# Proteins co-purifying with GFP-tagged TRIB2 from human HEK293T cells

TRIB2 is a Tribbles pseudokinase that acts as an adaptor, linking substrates such as C/EBP transcription factors to the E3 ubiquitin ligase COP1 for degradation. GFP-fused TRIB2 was transiently expressed in HEK293T embryonic kidney cells and pulled down with anti-GFP nanobody beads. Co-purifying proteins were compared with pull-downs from cells expressing GFP alone.

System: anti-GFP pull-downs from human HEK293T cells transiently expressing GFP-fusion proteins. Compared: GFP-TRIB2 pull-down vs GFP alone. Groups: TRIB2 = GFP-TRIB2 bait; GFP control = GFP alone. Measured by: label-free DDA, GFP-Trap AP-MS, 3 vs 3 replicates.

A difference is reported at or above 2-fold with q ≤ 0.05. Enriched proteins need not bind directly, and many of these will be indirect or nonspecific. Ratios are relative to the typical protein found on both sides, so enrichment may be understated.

Of 1541 proteins compared, 363 were enriched.

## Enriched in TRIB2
• TRIB2  260000-fold, 3/3 agree, q=1e-08
• COP1  420-fold, 3/3 agree, q=4e-06
• WDR37  300-fold, 3/3 agree, q=0.0003
• DDA1  84-fold, 3/3 agree, q=4e-06
• PSMC1  81-fold, 3/3 agree, q=5e-06
• HUWE1  43-fold, 3/3 agree, q=0.0002
• ZKSCAN1  41-fold, 3/3 agree, q=2e-05
• PSMA7  38-fold, 3/3 agree, q=2e-05
• TIMM8A  37-fold, 3/3 agree, q=1e-05
• ADRM1  35-fold, 3/3 agree, q=0.0003
• RCN1  34-fold, 3/3 agree, q=0.0001
• MAGED1  28-fold, 3/3 agree, q=0.003
• USP11  28-fold, 3/3 agree, q=8e-05
• CCT4  26-fold, 3/3 agree, q=0.005
• UBR5  26-fold, 3/3 agree, q=0.0007
• PSMC6  26-fold, 3/3 agree, q=0.0009
• PSMA6  25-fold, 3/3 agree, q=8e-05
• SALL2  23-fold, 3/3 agree, q=0.001
• TIMM13  23-fold, 3/3 agree, q=5e-06
• HSP90AA1  21-fold, 3/3 agree, q=0.002
• TUBA1C  20-fold, 3/3 agree, q=0.002
• DDB1  20-fold, 3/3 agree, q=2e-05
• PSMC5  19-fold, 3/3 agree, q=0.0001
• PSMC4  17-fold, 3/3 agree, q=1e-05
• TIMM8B  17-fold, 3/3 agree, q=1e-05
• PSMA1  17-fold, 3/3 agree, q=0.0003
• ZNF146  17-fold, 3/3 agree, q=0.001
• PSMD4  17-fold, 3/3 agree, q=7e-05
• RBMX2  16-fold, 3/3 agree, q=7e-05
• CDC7  16-fold, 3/3 agree, q=7e-05
• CAD  16-fold, 3/3 agree, q=1e-05
• PSMC2  15-fold, 3/3 agree, q=0.0002
• DNAJA2  15-fold, 3/3 agree, q=1e-05
• TUBA1A/TUBA3E  15-fold, 3/3 agree, q=0.0005
• SEPTIN5  15-fold, 3/3 agree, q=0.001
• TUBA1B/TUBA4A  14-fold, 3/3 agree, q=9e-05
• SUPT3H  14-fold, 3/3 agree, q=0.004
• TBC1D4  13-fold, 3/3 agree, q=0.0006
• PSMC3  13-fold, 3/3 agree, q=0.0002
• HSP90AB1  13-fold, 3/3 agree, q=0.0009
• PSMD2  13-fold, 3/3 agree, q=0.002
• PSMA5  12-fold, 3/3 agree, q=0.0001
• UBA1  12-fold, 3/3 agree, q=0.002
• EMD  11-fold, 3/3 agree, q=0.007
• UBE2E1  11-fold, 3/3 agree, q=0.002
• PKP2  11-fold, 3/3 agree, q=0.0001
• POLR2B  11-fold, 3/3 agree, q=2e-05
• PSMD6  11-fold, 3/3 agree, q=0.0005
• TUBB2A  11-fold, 3/3 agree, q=2e-05
• EIF3L  11-fold, 3/3 agree, q=0.0003
• EXOSC9  11-fold, 3/3 agree, q=0.003
• METAP1  10-fold, 3/3 agree, q=0.001
• HSPD1  10-fold, 3/3 agree, q=5e-05
• ARCN1  10-fold, 3/3 agree, q=0.02
• PRPS1/PRPS1L1  10-fold, 3/3 agree, q=0.003
• STIP1  10-fold, 3/3 agree, q=0.0003
• H2BC17/H2BC3  9.9-fold, 3/3 agree, q=0.001
• UBR4  9.9-fold, 3/3 agree, q=0.001
• GOLGA4  9.6-fold, 3/3 agree, q=8e-05
• CDC42EP1  9.4-fold, 3/3 agree, q=0.0002
• DNAJA1  9.4-fold, 3/3 agree, q=1e-05
• SPTLC1  9.2-fold, 3/3 agree, q=0.0009
• ZNF43/ZNF431  9.2-fold, 3/3 agree, q=0.0008
• CCT5  9-fold, 3/3 agree, q=8e-05
• TPI1  9-fold, 3/3 agree, q=0.02
• TCP1  8.9-fold, 3/3 agree, q=0.0001
• RPA3  8.9-fold, 3/3 agree, q=0.0005
• LARP4B  8.7-fold, 3/3 agree, q=0.004
• CCT7  8.7-fold, 3/3 agree, q=0.001
• HAX1  8.4-fold, 3/3 agree, q=0.0007
• KNL1  8.4-fold, 3/3 agree, q=0.004
• MRPL53  8.3-fold, 3/3 agree, q=0.02
• ACTN4  8.3-fold, 3/3 agree, q=0.01
• MED19  8.2-fold, 3/3 agree, q=0.004
• CDK1  8-fold, 3/3 agree, q=0.006
• RCN2  8-fold, 3/3 agree, q=8e-05
• PSME3  7.6-fold, 3/3 agree, q=0.001
• PRDX5  7.5-fold, 3/3 agree, q=0.0001
• ZNF281  7.4-fold, 3/3 agree, q=8e-05
• TUBB6  7.3-fold, 3/3 agree, q=0.0003
• ATP5ME  7.2-fold, 3/3 agree, q=0.003
• OBI1  7.2-fold, 3/3 agree, q=0.0003
• HSPE1  7.1-fold, 3/3 agree, q=0.0003
• NSL1  7.1-fold, 3/3 agree, q=0.003
• NAP1L4  6.9-fold, 3/3 agree, q=0.002
• CSTF3  6.9-fold, 3/3 agree, q=0.009
• HSPH1  6.9-fold, 3/3 agree, q=0.0001
• NDUFB10  6.9-fold, 3/3 agree, q=0.0005
• FKBP4  6.6-fold, 3/3 agree, q=0.002
• TSC2  6.6-fold, 3/3 agree, q=0.0005
• HSPA8  6.5-fold, 3/3 agree, q=5e-05
• ZNF195  6.3-fold, 3/3 agree, q=0.002
• SNRPA1  6.3-fold, 3/3 agree, q=7e-05
• NAA10  6.3-fold, 3/3 agree, q=0.0003
• CKB  6.3-fold, 3/3 agree, q=0.003
• PPM1G  6.1-fold, 3/3 agree, q=0.002
• UCHL5  6.1-fold, 3/3 agree, q=0.003
• P4HB  6.1-fold, 3/3 agree, q=0.01
• PPAT  6.1-fold, 3/3 agree, q=0.003
• HSPA4L  6.1-fold, 3/3 agree, q=0.0001
• WDR59  6.1-fold, 3/3 agree, q=0.001
• CCT8  6-fold, 3/3 agree, q=0.0003
• HSPB1  6-fold, 3/3 agree, q=0.001
• NCKAP1  6-fold, 2/2 agree, q=0.007
• HSPA1A  6-fold, 3/3 agree, q=4e-05
• IQSEC1  5.9-fold, 3/3 agree, q=0.0002
• CSE1L  5.9-fold, 3/3 agree, q=0.002
• XRN1  5.9-fold, 3/3 agree, q=0.004
• ZNF740  5.8-fold, 3/3 agree, q=0.003
• STUB1  5.8-fold, 3/3 agree, q=0.0004
• GLUD1  5.7-fold, 3/3 agree, q=0.002
• LDHB  5.6-fold, 3/3 agree, q=0.003
• LSM1  5.6-fold, 3/3 agree, q=0.009
• TUBB4B  5.5-fold, 3/3 agree, q=6e-05
• ST13/ST13P5  5.5-fold, 3/3 agree, q=0.008
• NUP107  5.5-fold, 3/3 agree, q=0.001
• MSI1  5.4-fold, 3/3 agree, q=0.002
• CCT6A  5.4-fold, 3/3 agree, q=0.002
• SEC23A  5.4-fold, 3/3 agree, q=0.003
• DEK  5.3-fold, 3/3 agree, q=0.006
• CCT2  5.3-fold, 3/3 agree, q=0.0008
• SEC23IP  5.3-fold, 3/3 agree, q=0.002
• SRSF11  5.3-fold, 3/3 agree, q=0.02
• CAND1  5.2-fold, 3/3 agree, q=0.03
• MDH2  5.2-fold, 3/3 agree, q=0.05
• BAG5  5.1-fold, 3/3 agree, q=0.0002
• HSPA4  5.1-fold, 3/3 agree, q=8e-05
• PSMB2  5-fold, 3/3 agree, q=0.002
• CACYBP  5-fold, 3/3 agree, q=0.002
• CCT3  5-fold, 3/3 agree, q=0.0001
• PHLDB3  5-fold, 3/3 agree, q=0.04
• TKT  5-fold, 3/3 agree, q=0.02
• ZNF687  4.9-fold, 3/3 agree, q=0.002
• PRKCSH  4.9-fold, 3/3 agree, q=0.04
• ACAT1  4.8-fold, 3/3 agree, q=0.01
• VTA1  4.8-fold, 3/3 agree, q=0.03
• HNRNPLL  4.8-fold, 3/3 agree, q=0.03
• FASN  4.8-fold, 3/3 agree, q=0.002
• IRS4  4.8-fold, 3/3 agree, q=7e-05
• WDR26  4.7-fold, 3/3 agree, q=0.003
• H4C1  4.6-fold, 3/3 agree, q=0.002
• AGO2  4.6-fold, 2/2 agree, q=0.01
• RAF1  4.6-fold, 3/3 agree, q=0.0003
• NAP1L1  4.5-fold, 3/3 agree, q=0.02
• RBX1  4.5-fold, 3/3 agree, q=0.001
• MCM3  4.5-fold, 3/3 agree, q=0.008
• RPAP1  4.5-fold, 3/3 agree, q=0.003
• PCMT1  4.4-fold, 3/3 agree, q=0.002
• SRSF10  4.4-fold, 3/3 agree, q=0.0009
• MOGS  4.3-fold, 3/3 agree, q=0.006
• DNAJA3  4.3-fold, 3/3 agree, q=0.003
• TARS2  4.3-fold, 3/3 agree, q=0.001
• AKAP8L  4.3-fold, 3/3 agree, q=0.0003
• PRKAR1A  4.3-fold, 3/3 agree, q=0.02
• PPP2R1A  4.2-fold, 3/3 agree, q=0.008
• TCF25  4.2-fold, 3/3 agree, q=0.02
• H2AC6  4.2-fold, 3/3 agree, q=0.01
• MAGED2  4.1-fold, 3/3 agree, q=0.001
• AHCY  4.1-fold, 3/3 agree, q=0.01
• MSH6  4.1-fold, 3/3 agree, q=0.004
• CCAR2  4-fold, 3/3 agree, q=0.01
• CCDC85C  4-fold, 3/3 agree, q=0.002
• SF3A2  4-fold, 3/3 agree, q=0.03
• ECT2  4-fold, 3/3 agree, q=0.004
• IMPDH2  3.9-fold, 3/3 agree, q=0.04
• NIPSNAP1  3.9-fold, 3/3 agree, q=0.004
• KDM3B  3.9-fold, 3/3 agree, q=0.003
• RPN1  3.9-fold, 3/3 agree, q=0.001
• LAS1L  3.9-fold, 3/3 agree, q=0.03
• H2BC5  3.8-fold, 3/3 agree, q=0.003
• TP53RK  3.8-fold, 3/3 agree, q=0.009
• ELOC  3.8-fold, 3/3 agree, q=0.002
• BAG2  3.8-fold, 3/3 agree, q=0.0002
• AP3D1  3.8-fold, 3/3 agree, q=0.002
• PYCR1  3.8-fold, 3/3 agree, q=0.002
• HSPA6  3.8-fold, 3/3 agree, q=0.001
• SEC13  3.7-fold, 3/3 agree, q=0.006
• AKAP8  3.7-fold, 3/3 agree, q=0.0005
• HAUS8  3.7-fold, 3/3 agree, q=0.001
• EHMT2  3.7-fold, 3/3 agree, q=0.006
• SEC22B  3.6-fold, 3/3 agree, q=0.01
• ESPL1  3.5-fold, 3/3 agree, q=0.01
• ZNRD2  3.5-fold, 3/3 agree, q=0.02
• GANAB  3.4-fold, 3/3 agree, q=0.03
• ERCC3  3.4-fold, 3/3 agree, q=0.03
• MDN1  3.4-fold, 3/3 agree, q=0.01
• GPRASP2  3.4-fold, 3/3 agree, q=0.003
• MZT2B  3.4-fold, 3/3 agree, q=0.001
• LSM5  3.4-fold, 3/3 agree, q=0.005
• GRWD1  3.4-fold, 3/3 agree, q=0.03
• ZNF655  3.3-fold, 3/3 agree, q=0.003
• USP19  3.3-fold, 3/3 agree, q=0.01
• H2BC26  3.3-fold, 3/3 agree, q=0.01
• USP54  3.3-fold, 3/3 agree, q=0.009
• HOOK1  3.3-fold, 3/3 agree, q=0.04
• LMNB1  3.3-fold, 3/3 agree, q=0.02
• GLO1  3.3-fold, 3/3 agree, q=0.01
• YWHAZ  3.2-fold, 3/3 agree, q=0.009
• SNX2  3.2-fold, 3/3 agree, q=0.01
• HSPA9  3.2-fold, 3/3 agree, q=0.0001
• RADX  3.2-fold, 3/3 agree, q=0.001
• TRIM28  3.2-fold, 3/3 agree, q=0.0003
• NME4  3.2-fold, 3/3 agree, q=0.04
• CD2AP  3.2-fold, 3/3 agree, q=0.0007
• VCP  3.2-fold, 3/3 agree, q=0.02
• DHX29  3.1-fold, 3/3 agree, q=0.003
• KIF22  3.1-fold, 3/3 agree, q=0.004
• RPS27L  3.1-fold, 3/3 agree, q=0.0005
• BAX  3.1-fold, 3/3 agree, q=0.01
• HOOK3  3.1-fold, 3/3 agree, q=0.006
• NF1  3.1-fold, 3/3 agree, q=0.006
• DDX56  3.1-fold, 3/3 agree, q=0.04
• SSBP1  3-fold, 3/3 agree, q=0.001
• EIF3H  2.9-fold, 3/3 agree, q=0.02
• SPC24  2.9-fold, 3/3 agree, q=0.02
• EHMT1  2.9-fold, 3/3 agree, q=0.01
• USO1  2.9-fold, 3/3 agree, q=0.02
• HSPBP1  2.9-fold, 3/3 agree, q=0.006
• EIF3B  2.9-fold, 3/3 agree, q=0.006
• H3-7  2.9-fold, 3/3 agree, q=0.02
• PYCR2  2.9-fold, 3/3 agree, q=0.01
• P4HA1  2.9-fold, 3/3 agree, q=0.003
• RCC1  2.9-fold, 3/3 agree, q=0.003
• LRWD1  2.8-fold, 3/3 agree, q=0.05
• BANF1  2.8-fold, 3/3 agree, q=0.02
• EXOSC8  2.8-fold, 3/3 agree, q=0.001
• MIOS  2.8-fold, 3/3 agree, q=0.02
• CUL1  2.8-fold, 3/3 agree, q=0.007
• RPS13  2.8-fold, 3/3 agree, q=0.02
• TUBB  2.8-fold, 3/3 agree, q=0.003
• GAPDH  2.8-fold, 3/3 agree, q=0.03
• RPLP0  2.8-fold, 3/3 agree, q=0.008
• PBDC1  2.8-fold, 3/3 agree, q=0.05
• AIP  2.8-fold, 3/3 agree, q=0.003
• STRAP  2.7-fold, 3/3 agree, q=0.006
• BRIX1  2.7-fold, 3/3 agree, q=0.04
• YWHAQ  2.7-fold, 3/3 agree, q=0.02
• THOC2  2.7-fold, 3/3 agree, q=0.004
• GTF3C5  2.7-fold, 3/3 agree, q=0.01
• TADA1  2.7-fold, 3/3 agree, q=0.04
• LIN9  2.7-fold, 3/3 agree, q=0.03
• U2AF1/U2AF1L4  2.6-fold, 3/3 agree, q=0.001
• NSMCE4A  2.6-fold, 3/3 agree, q=0.04
• PHGDH  2.6-fold, 3/3 agree, q=0.04
• SRPRB  2.5-fold, 3/3 agree, q=0.02
• VIM  2.5-fold, 3/3 agree, q=0.04
• PTMA  2.5-fold, 3/3 agree, q=0.05
• LMNA  2.5-fold, 3/3 agree, q=0.04
• MT1M/MT1X/MT1G/…  2.5-fold, 3/3 agree, q=0.02
• ETF1  2.5-fold, 3/3 agree, q=0.01
• DDX20  2.5-fold, 3/3 agree, q=0.005
• YBX3  2.4-fold, 3/3 agree, q=0.01
• NCAPH  2.4-fold, 3/3 agree, q=0.004
• BAIAP2L1  2.4-fold, 2/2 agree, q=0.05
• NPM3  2.4-fold, 3/3 agree, q=0.01
• MDK  2.4-fold, 3/3 agree, q=0.05
• FAM83H  2.4-fold, 3/3 agree, q=0.01
• PRDX2  2.4-fold, 3/3 agree, q=0.002
• NTPCR  2.4-fold, 3/3 agree, q=0.02
• GEMIN2  2.4-fold, 3/3 agree, q=0.003
• BAG3  2.3-fold, 3/3 agree, q=0.02
• COPE  2.3-fold, 3/3 agree, q=0.02
• IARS1  2.3-fold, 3/3 agree, q=0.009
• EIF2D  2.3-fold, 3/3 agree, q=0.04
• SNRPD2  2.3-fold, 3/3 agree, q=0.002
• ZCCHC8  2.3-fold, 3/3 agree, q=0.01
• RBM34  2.3-fold, 3/3 agree, q=0.04
• ANKZF1  2.3-fold, 3/3 agree, q=0.03
• CCNT1  2.3-fold, 3/3 agree, q=0.02
• CAPZA1  2.3-fold, 3/3 agree, q=0.01
• GART  2.3-fold, 3/3 agree, q=0.01
• HAUS6  2.3-fold, 3/3 agree, q=0.01
• C11orf98  2.2-fold, 3/3 agree, q=0.02
• ANKHD1  2.2-fold, 3/3 agree, q=0.003
• CDKN2A/CDKN2B  2.2-fold, 3/3 agree, q=0.02
• ALDOA  2.2-fold, 3/3 agree, q=0.04
• DNAJC7  2.2-fold, 3/3 agree, q=0.04
• RPS7  2.2-fold, 3/3 agree, q=0.02
• SNRPE  2.2-fold, 3/3 agree, q=0.03
• FUS  2.2-fold, 3/3 agree, q=0.002
• H2BC12/H2BC12L  2.2-fold, 3/3 agree, q=0.03
• RBBP7  2.1-fold, 3/3 agree, q=0.002
• REXO4  2.1-fold, 3/3 agree, q=0.02
• EIF4A1/EIF4A2  2.1-fold, 3/3 agree, q=0.006
• LSM12  2.1-fold, 3/3 agree, q=0.009
• ADAR  2.1-fold, 3/3 agree, q=0.01
• PES1  2.1-fold, 3/3 agree, q=0.02
• PPP2CA/PPP2CB  2.1-fold, 3/3 agree, q=0.03
• ZNF460  2.1-fold, 3/3 agree, q=0.05
• HLTF  2.1-fold, 3/3 agree, q=0.04
• H3C1/H3-4/H3-5  2.1-fold, 3/3 agree, q=0.05
• NUP214  2.1-fold, 3/3 agree, q=0.04
• MTHFD1L  2-fold, 3/3 agree, q=0.03
• COPA  2-fold, 3/3 agree, q=0.02
• FMR1  2-fold, 3/3 agree, q=0.01
• KIF7  2-fold, 3/3 agree, q=0.04
• RPS3  2-fold, 3/3 agree, q=0.008
• HNRNPR  2-fold, 3/3 agree, q=0.02
• ACTG1  2-fold, 3/3 agree, q=0.009
• PUF60  2-fold, 3/3 agree, q=0.01

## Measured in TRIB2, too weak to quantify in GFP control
• TRIB1  3/3 replicates
• BDH2  3/3 replicates
• STK40  3/3 replicates
• DET1  3/3 replicates
• ISCA1  3/3 replicates
• ZNF148  3/3 replicates
• SRCIN1  3/3 replicates
• PSMB5  3/3 replicates
• MLF2  3/3 replicates
• UBR2  3/3 replicates
• ANK3  3/3 replicates
• PSMD1  3/3 replicates
• KCTD21  3/3 replicates
• PSMD11  3/3 replicates
• CSNK2B  3/3 replicates
• SUB1  3/3 replicates
• CTSB  3/3 replicates
• PSMD12  3/3 replicates
• TUFM  3/3 replicates
• PSMD3  3/3 replicates
• SDF4  3/3 replicates
• CDC37  3/3 replicates
• RPTOR  3/3 replicates
• GRPEL1  3/3 replicates
• PPT1  3/3 replicates
• LRPPRC  3/3 replicates
• PAXX  3/3 replicates
• ANP32B  3/3 replicates
• RNF126  3/3 replicates
• RICTOR  3/3 replicates
• DMWD  3/3 replicates
• TELO2  3/3 replicates
• PPP5C  3/3 replicates
• KLHL15  3/3 replicates
• UBR1  3/3 replicates
• TLN1  3/3 replicates
• PSMB4  3/3 replicates
• UNC119B  3/3 replicates
• PFAS  3/3 replicates
• POLR2C  3/3 replicates
• MLLT11  3/3 replicates
• CDK2AP1  3/3 replicates
• DNAJB11  3/3 replicates
• PGRMC1  3/3 replicates
• UNC119  3/3 replicates
• EIF3M  3/3 replicates
• YTHDF3  3/3 replicates
• ZNF18  3/3 replicates
• NUP62  3/3 replicates
• AP2A2  3/3 replicates
• NACA  3/3 replicates
• CNP  3/3 replicates
• COPG1  3/3 replicates
• PFKM  3/3 replicates
• SEC61B  3/3 replicates
• NDUFS8  3/3 replicates
• SRP19  3/3 replicates
• COPS3  3/3 replicates
• CTU1  3/3 replicates
• CTU2  3/3 replicates
• SHROOM1  3/3 replicates
• PCNA  3/3 replicates
• PEX19/DCAF8  3/3 replicates

COP1 is the most enriched partner, joined by DET1, DDA1 and DDB1, which together form a CUL4-based COP1–DET1 ubiquitin ligase assembly. Many 26S proteasome subunits and the proteasomal ubiquitin receptor ADRM1 also co-purify, fitting the role of Tribbles in targeting proteins for degradation. TRIB1 is found only with the bait, which could reflect peptides shared between the two closely related family members.